Rattus norvegicus Xpnpep1, Xaa-Pro aminopeptidase 1 [O54975]

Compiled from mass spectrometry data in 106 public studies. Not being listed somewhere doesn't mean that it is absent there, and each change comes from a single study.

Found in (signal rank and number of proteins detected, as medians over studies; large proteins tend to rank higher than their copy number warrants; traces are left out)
spermatids; rank 130 of 4200 (1 study)
spermatocytes; rank 130 of 4300 (1 study)
Sertoli cells; rank 270 of 4400 (1 study)
oligodendrocyte precursor cells; rank 300 of 3400 (1 study)
testis; rank 280 of 3000 (4 studies, 250 to 480)
INS-1E cells; rank 410 of 6300 (2 studies, 220 to 600)
lateral septum; rank 330 of 3800 (1 study)
INS-1 832/13 cells; rank 310 of 3200 (1 study)
intestinal fluid; rank 120 of 480 (1 study)
cardiac fibroblasts; rank 300 of 2800 (1 study)
primitive heart tube; rank 500 of 7100 (1 study)
neurointermediate lobe of pituitary; rank 570 of 7400 (2 studies, 450 to 690)
cortical neurons; rank 430 of 3300 (2 studies, 340 to 520)
INS-1 cells; rank 560 of 5000 (1 study)
heart primordium; rank 730 of 7200 (1 study)
NR8383 cells; rank 520 of 3700 (2 studies, 420 to 630)
cardiomyocytes; rank 520 of 3500 (4 studies, 320 to 1300)
kidney; rank 560 of 4000 (6 studies, 280 to 690)
kidney tubules; rank 720 of 5900 (1 study)
cultured neuronal cells; rank 750 of 6300 (1 study)
frontal cortex; rank 740 of 5800 (2 studies, 560 to 930)
astrocytes; rank 470 of 2200 (2 studies, 460 to 480)
urine; rank 440 of 1900 (1 study)
RCS cells; rank 600 of 3400 (1 study)
left atrium; rank 790 of 5600 (1 study)
right atrium; rank 820 of 5700 (1 study)
ovary; rank 560 of 2400 (1 study)
prostate; rank 730 of 3900 (1 study)
NR8383 macrophages; rank 430 of 1300 (1 study)
medial prefrontal cortex; rank 800 of 4500 (1 study)
cerebrospinal fluid; rank 380 of 990 (1 study)
cerebellar white matter; rank 870 of 4900 (1 study)
cerebellum molecular layer; rank 900 of 5100 (1 study)
PC12 cells; rank 780 of 3600 (3 studies, 430 to 880)
cardiomyocyte-neuron co-culture; rank 670 of 2500 (1 study)
left ventricle; rank 1000 of 5400 (1 study)
right ventricle; rank 1000 of 5300 (1 study)
hippocampus; rank 910 of 4200 (10 studies, middle half 700 to 1100)
visual cortex; rank 620 of 1900 (1 study)
nucleus accumbens; rank 1200 of 5900 (2 studies, 680 to 1600)
neocortex; rank 870 of 3300 (1 study)
glomerulus; rank 1200 of 6200 (1 study)
trigeminal ganglion; rank 1100 of 4800 (1 study)
heart; rank 1100 of 4000 (11 studies, middle half 860 to 1300)
heart ventricle; rank 800 of 2100 (1 study)
lung; rank 1200 of 5100 (3 studies, 1200 to 1300)
spinal cord; rank 1300 of 5500 (4 studies, 670 to 1600)
C6 cells; rank 580 of 1100 (2 studies, 500 to 660)
heart left ventricle; rank 1000 of 3300 (4 studies, 490 to 1500)
bone marrow mesenchymal stromal cells; rank 1600 of 7300 (1 study)
thymus; rank 1200 of 3800 (1 study)
bronchoalveolar lavage fluid; rank 630 of 1100 (1 study)
medial amygdala; rank 1300 of 4500 (1 study)
ependymal cells; rank 660 of 1100 (1 study)
plantaris muscle; rank 660 of 1100 (1 study)
submandibular gland; rank 1400 of 4700 (1 study)
spinal dorsal horn; rank 860 of 1700 (1 study)
brain; rank 1200 of 3000 (8 studies, middle half 800 to 1200)
liver; rank 1200 of 3400 (11 studies, middle half 1100 to 1400)
colon; rank 930 of 1800 (1 study)
spleen; rank 1100 of 2600 (1 study)
skeletal muscle; rank 1300 of 3400 (1 study)
cochlea; rank 1100 of 2000 (1 study)
cerebral cortex; rank 1600 of 3900 (1 study)
R28 cells; rank 1700 of 4200 (1 study)
primary hepatocytes; rank 1400 of 2200 (1 study)
atrial cardiomyocytes; rank 2700 of 4400 (1 study)

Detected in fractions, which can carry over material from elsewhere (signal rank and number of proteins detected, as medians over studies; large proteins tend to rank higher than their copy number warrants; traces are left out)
INS-1E cells, cytoplasm; rank 260 of 6800 (1 study)
prefrontal cortex, cytosol; rank 140 of 1200 (2 studies)
juxtamedullary renal cortex, depleted of abundant proteins; rank 220 of 1500 (1 study)
outer renal cortex, depleted of abundant proteins; rank 220 of 1500 (1 study)
prefrontal cortex, synaptosol; rank 170 of 850 (1 study)
prefrontal cortex, non-synaptic mitochondria; rank 210 of 960 (1 study)
frontal cortex, synaptosomes; rank 770 of 6700 (1 study)
PC12 cells, culture medium; rank 420 of 1900 (1 study)
hippocampus, synaptoneurosomes; rank 670 of 3800 (1 study)
cultured neurons, membranes; rank 640 of 2300 (1 study)
cultured neuronal cells, culture medium; rank 820 of 2900 (1 study)

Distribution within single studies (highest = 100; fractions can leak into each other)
testis 100, kidney 58, brain 20, spleen 14, down to skeletal muscle 9
testis 100, kidney 62, lung 17, skeletal muscle 15
testis 100, kidney 70, brain 28, liver 19
fractions of INS-1E cells: cytoplasm 100, whole 29, membranes 2, nucleus 1

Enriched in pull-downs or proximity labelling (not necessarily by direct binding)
Lys63-ubiquitin pull-down vs control pull-down [pull-downs from primary rat cortical neuron cultures]: 10× (n=3)

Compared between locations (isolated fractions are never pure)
defect callus with scaffold vs contralateral bone, diabetic rats, 21 days [femoral bone tissue of rats]: 1.7× lower (n=4)
cytoplasm vs total lysate [Rattus norvegicus INS-1E cells]: 2.6× higher (n=3)
membrane fraction vs total lysate [Rattus norvegicus INS-1E cells]: 18× lower (n=3)
nucleus vs total lysate [Rattus norvegicus INS-1E cells]: 31× lower (n=3)
kidney vs lung [Rattus norvegicus]: 4.8× higher (n=8, technical repeats)
kidney vs liver [Rattus norvegicus]: 3.3× higher (n=3)
tubules vs glomeruli, after ex vivo perifusion [Rattus norvegicus]: 2.6× higher (n=3)
lung vs kidney [Rattus norvegicus]: 3.9× lower (n=4)
leg muscle vs kidney [Rattus norvegicus]: 3.7× lower (n=4)
testis vs liver, both fresh frozen [Rattus norvegicus]: 7.6× higher (n=4)
testis vs kidney [Rattus norvegicus]: 1.7× higher (n=4)
testis vs liver [Rattus norvegicus]: 4.1× higher (n=3)